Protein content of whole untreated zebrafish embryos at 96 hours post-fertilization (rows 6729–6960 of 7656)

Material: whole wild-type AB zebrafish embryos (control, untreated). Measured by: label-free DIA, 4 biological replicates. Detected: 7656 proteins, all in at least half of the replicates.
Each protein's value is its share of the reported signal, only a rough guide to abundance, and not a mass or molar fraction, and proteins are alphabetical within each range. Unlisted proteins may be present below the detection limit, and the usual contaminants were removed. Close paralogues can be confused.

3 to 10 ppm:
abcb11a (ATP-binding cassette, sub-family B (MDR/TAP), member 11a); abcb6 (ATP-binding cassette sub-family B member 6); abcc3 (ABC-type glutathione-S-conjugate transporter); abcg2a (ATP-binding cassette sub-family G member 2 isoform X1); ablim3 (Actin-binding LIM protein 3 isoform X1); actr8 (Actin-related protein 8); adam10b (ADAM metallopeptidase domain 10b); aff4 (AF4/FMR2 family member 4 isoform X1); als2b (Alsin isoform X1); ap1g1 (AP-1 complex subunit gamma); arfip1 (Arfaptin-1 isoform X1); arhgef5 (Zinc finger CCCH domain-containing protein 13 isoform X1); asap1b (Arf-GAP with SH3 domain, ANK repeat and PH domain-containing protein 1 isoform X1); atp2c1 (Calcium-transporting ATPase); bap1 (Ubiquitin carboxyl-terminal hydrolase BAP1); bod1l1 (Biorientation of chromosomes in cell division protein 1-like 1 isoform X1); brwd3 (Bromodomain and WD repeat-containing protein 3 isoform X1); cb359 (Phosphatidylinositol N-acetylglucosaminyltransferase subunit Q isoform X1); ccndbp1 (Cyclin-D1-binding protein 1 homolog); cdc42bpaa (non-specific serine/threonine protein kinase); cdk13 (Cyclin-dependent kinase 13); cetn2 (Centrin, EF-hand protein, 2); chd6 (DNA helicase).
chl1a (Neural cell adhesion molecule L1-like protein isoform X1); cln5 (CLN5 intracellular-trafficking protein); clptm1l (Lipid scramblase CLPTM1L); cnksr1 (Connector enhancer of kinase suppressor of ras 1 isoform X1); coa7 (Cytochrome c oxidase assembly factor 7); cox19 (Cytochrome c oxidase assembly factor COX19); cpped1 (Serine/threonine-protein phosphatase CPPED1); crad (Capping protein inhibiting regulator of actin dynamics); cript (Cysteine-rich PDZ-binding protein); cyp2j27 (Cytochrome P450, family 2, subfamily AD, polypeptide 3); dacha (Dachshund homolog 2 isoform X1); dda1 (DET1- and DDB1-associated protein 1); ddx51 (ATP-dependent RNA helicase DDX51); dhrs11b (Dehydrogenase/reductase (SDR family) member 11b); dip2ca (Disco-interacting protein 2 homolog C isoform X1); dis3l (DIS3-like exonuclease 1); dnajb6 (DnaJ heat shock protein family (Hsp40) member B6b); dnajc21 (DnaJ homolog subfamily C member 21); dpf1 (Zinc finger protein neuro-d4 isoform 1); dpy19l3 (Probable C-mannosyltransferase DPY19L3 isoform X1); dvl3 (Dishevelled segment polarity protein 3a); E4BP4-5 (Nuclear factor, interleukin 3 regulated, member 5 isoform X1); egln1 (Egl nine homolog 1).
ehbp1 (EH domain-binding protein 1 isoform X1); esco1 (N-acetyltransferase ESCO1 isoform X1); esrp2 (Epithelial splicing regulatory protein 2); eva (Rab proteins geranylgeranyltransferase component A); fa91d07 (Protein S100); fa98e05 (Rapunzel 2); fb53g01 (Poly(A)-binding protein-interacting protein 1); fb78g03 (NEDD1 gamma-tubulin ring complex targeting factor); fc22f12 (Leucine-rich repeat-containing 8 VRAC subunit C); fe47d07 (N-acetyltransferase 9); fi19c12 (Integrator complex subunit 14); fj63f04 (RING-box protein 2); fj98c02 (ZZ-type zinc finger-containing protein 3); flad1 (FAD synthase); foxred1 (FAD-dependent oxidoreductase domain-containing protein 1); galt (Galactose-1-phosphate uridylyltransferase); gcfc2 (GC-rich sequence DNA-binding factor 2 isoform X1); gcl (Germ cell-less homolog 1 (Drosophila)); glceb (D-glucuronyl C5-epimerase B); gpn1 (GPN-loop GTPase); gria2a (Glutamate receptor); hccs (Holocytochrome c-type synthase); hephl1 (Hephaestin-like 1a).
hoxb9a (Homeobox protein Hox-B9a); hs2st1b (Heparan sulfate 2-O-sulfotransferase 1 isoform X1); ift122 (Intraflagellar transport protein 122 homolog); ift81 (Intraflagellar transport protein 81 homolog); im:6905231 (Mitochondrial fission 1 protein); im:7137690 (DNA replication complex GINS protein SLD5); im:7138823 (PHD finger protein 21A isoform X1); im:7142760 (RAB24, member RAS oncogene family); im:7153138 (Protein AAR2 homolog); IQGAP3 (IQGAP3 protein); jmjd2b ([histone H3]-trimethyl-L-lysine(9) demethylase); jmy (Junction-mediating and -regulatory protein); kmt2bb ([histone H3]-lysine(4) N-methyltransferase); lcat (Phosphatidylcholine-sterol acyltransferase precursor); lig4 (DNA ligase); lmbrd1 (Lysosomal cobalamin transport escort protein LMBD1); lmo3 (LIM domain only protein 3); LOC100332626 (Cystatin-F-like); LOC100334018 (Equilibrative nucleoside transporter 2-like); LOC100537384 (POU domain protein); LOC100537554 (Serine/threonine-protein kinase DCLK2-like); LOC100537809 (ATP-binding cassette sub-family D member 2); LOC101885783 (Phosphofurin acidic cluster sorting protein 1-like).
LOC103908684 (MYND-type domain-containing protein); LOC103910593 (Oocyte zinc finger protein XlCOF6-like isoform X1); LOC110437937 (Arf-GAP with Rho-GAP domain, ANK repeat and PH domain-containing protein 1-like); LOC110440214 (Nuclear cap-binding protein subunit 1-like); LOC562049 (Formin-binding protein 1-like isoform X1); lrwd1 (Leucine-rich repeat and WD repeat-containing protein 1); LSM3 (U6 snRNA-associated Sm-like protein LSm3); LYRM7 (Complex III assembly factor LYRM7); man2b2 (Alpha-mannosidase); map4k5 (non-specific serine/threonine protein kinase); mapk13 (mitogen-activated protein kinase); mat2ab (S-adenosylmethionine synthase); mfn1b (Mitofusin-1 isoform X1); mtmr12 (Myotubularin-related protein 12); mtmr14 (Myotubularin-related protein 14); mtmr3 (Phosphatidylinositol-3-phosphate phosphatase); mtrf1l (Mitochondrial translational release factor 1-like); myofl (Myoferlin); myst1 (Histone acetyltransferase); nars2 (Probable asparagine--tRNA ligase, mitochondrial isoform X1); ncoa3 (Nuclear receptor coactivator 3 isoform X1); nefla (Neurofilament light polypeptide-like); nemp2 (Nuclear envelope integral membrane protein 2).
nudt3b (diphosphoinositol-polyphosphate diphosphatase); optc (Opticin isoform X1); orc2 (Origin recognition complex subunit 2); osbpl10b (Oxysterol-binding protein); papst1 (Adenosine 3'-phospho 5'-phosphosulfate transporter 1 precursor); pbxip1b (Pre-B-cell leukemia transcription factor-interacting protein 1 isoform X1); pcdh10 (Protocadherin 10); pcdh11 (Protocadherin-11 X-linked isoform X1); phip (PH-interacting protein isoform X1); pkp4 (Plakophilin 4); pnpla6 (Neuropathy target esterase isoform X1); polr3b (DNA-directed RNA polymerase subunit beta); pptc7b (Protein phosphatase); prkg1a (cGMP-dependent protein kinase); proser2 (Proline and serine-rich protein 2); ptpla (Very-long-chain (3R)-3-hydroxyacyl-CoA dehydratase); ptpn2l (Tyrosine-protein phosphatase non-receptor type); qrsl1 (Glutamyl-tRNA(Gln) amidotransferase subunit A, mitochondrial); rbfox3b (RNA binding protein fox-1 homolog); rg9mtd1 (tRNA methyltransferase 10 homolog C); rnf41 (E3 ubiquitin-protein ligase NRDP1); rsrc2 (Arginine/serine-rich coiled-coil protein 2); rtkn2 (Rhotekin-2).
rtraf (RNA transcription, translation and transport factor protein); sb:cb309 (Endoplasmic reticulum lectin); sbno1 (Protein strawberry notch homolog 1); scaper (S phase cyclin A-associated protein in the endoplasmic reticulum isoform X1); scml4 (Sex comb on midleg-like protein 4 isoform X1); SCN2B (Sodium channel subunit beta-2); scrn3 (Secernin-3); selenot1a (Thioredoxin reductase-like selenoprotein T1a); sema4e (Semaphorin-4E); shroom2a (Protein Shroom2 isoform X1); si:ch211-12m10.1 (Teneurin-2 isoform X1); si:ch211-145c1.1 (L-rhamnose-binding lectin CSL3); si:ch211-154o6.6 (Si:ch211-154o6.6 protein); si:ch211-195e19.1 (Probable N-acetyltransferase camello); si:ch211-199o1.2 (Heat shock protein family A (Hsp70) member 1B); si:ch211-203f4.1 (Conserved oligomeric Golgi complex subunit 6); si:ch211-204j16.1 (JAZF zinc finger 1a); si:ch211-230g15.5 (Polyhomeotic-like protein 3 isoform X1); si:ch211-79e4.4 (Phosphodiesterase); si:ch211-87d12.1 (Rumba zinc finger protein); si:dkey-199f5.8 (Beta-1,4-galactosyltransferase); si:dkey-211e20.10 (Phospholipid-transporting ATPase); si:dkey-21h14.7 (Tetraspanin).
si:dkey-77n11.3 (GA-binding protein subunit beta-2); si:dkey-83g2.2 (Inactive serine protease 35 precursor); si:dkeyp-69e1.8 (Si:dkeyp-69e1.8); sigmar1 (Sigma non-opioid intracellular receptor 1); slc25a23a (Calcium-binding mitochondrial carrier protein SCaMC-3-like isoform X1); slc35c1 (GDP-fucose transporter 1 isoform X1); smg5 (Nonsense-mediated mRNA decay factor SMG5); tbc1d15 (TBC1 domain family member 15 isoform X1); tcf12 (Transcription factor 12); tjap1 (Tight junction-associated protein 1); tmem167a (Protein kish-A); tprg1l (Tumor protein p63-regulated 1-like); tpst1 (Protein-tyrosine sulfotransferase 1); tubgcp6 (Gamma-tubulin complex component 6); tyw1 (S-adenosyl-L-methionine-dependent tRNA 4-demethylwyosine synthase TYW1); Ugt5a5 (UDP-glucuronosyltransferase); usp37 (Ubiquitin carboxyl-terminal hydrolase 36); usp8 (Ubiquitin carboxyl-terminal hydrolase 8 isoform X1); vezf1 (Vascular endothelial zinc finger 1 isoform X1); wbp2 (Postacrosomal sheath WW domain-binding protein); wnk1a (non-specific serine/threonine protein kinase); wnk1b (non-specific serine/threonine protein kinase); wu:fa09c11 (Pfdn5 protein).
wu:fa18g06 (COX15 homolog); wu:fa97c09 (LIM domain kinase 2); wu:fb12e01 (COMM domain-containing 2); wu:fb54g06 (Cell division cycle 27); wu:fb73d01 (E3 ubiquitin-protein ligase XIAP); wu:fb93a09 (Tubulin tyrosine ligase); wu:fc33c08 (Graves disease carrier protein isoform X1); wu:fc41c09 (Gem (Nuclear organelle) associated protein 4); wu:fd13d11 (uroporphyrinogen-III synthase); wu:fi23g11 (Phosphate transporter); wu:fj19g03 (lysozyme); wu:fj36a11 (Protein TASOR); wu:fj66g02 (Branched-chain-amino-acid aminotransferase); wu:fj84d09 (NFATC2-interacting protein); wu:fo71e09 (Dishevelled, dsh homolog 2 (Drosophila)); zcrb1 (Zinc finger CCHC-type and RNA-binding motif-containing protein 1); zgc:101740 (Purine nucleoside phosphorylase); zgc:110203 (phytanoyl-CoA dioxygenase); zgc:110306 (Rho GTPase-activating protein 17 isoform X1); zgc:110542 (Eukaryotic translation initiation factor 4E class II 2A); zgc:110765 (Conserved oligomeric Golgi complex subunit 8); zgc:111868 (Uncharacterized protein LOC556628 precursor); zgc:112009 (RAB42, member RAS oncogene family).
zgc:112037 (RAB25, member RAS oncogene family b); zgc:112438 (PRA1 family protein); zgc:123202 (Histone-lysine N-methyltransferase SMYD3); zgc:123258 (Signal peptide peptidase-like 2A precursor); zgc:153353 (Agmatinase, mitochondrial); zgc:153386 (ATP-dependent RNA helicase); zgc:158218 (Frataxin, mitochondrial); zgc:158252 (Paralemmin-3); zgc:158319 (Niban apoptosis regulator 2a); zgc:174895 (adenine phosphoribosyltransferase); zgc:56525 (Golgi membrane protein 1); zgc:63666 (Activating signal cointegrator 1 complex subunit 2); zgc:63693 (Acetyl-coenzyme A transporter 1); zgc:66304 (Trafficking protein particle complex 6b-like); zgc:73277 (RING-type E3 ubiquitin transferase); zgc:77326 (Neuroplastin precursor); zgc:77739 (UPF0462 protein C4orf33 homolog); zgc:91915 (Bis(5'-nucleosyl)-tetraphosphatase [asymmetrical]); zgc:92428 (Four and a half LIM domains 2a); zgc:92631 (Cytochrome c oxidase subunit); zgc:92771 (Amyloid-beta A4 protein); zgc:92842 (Dynactin subunit 5); zmynd8 (Protein kinase C-binding protein 1 isoform X1).
znf362a (Zgc:153976); znf385c (Zinc finger protein 385C isoform X1).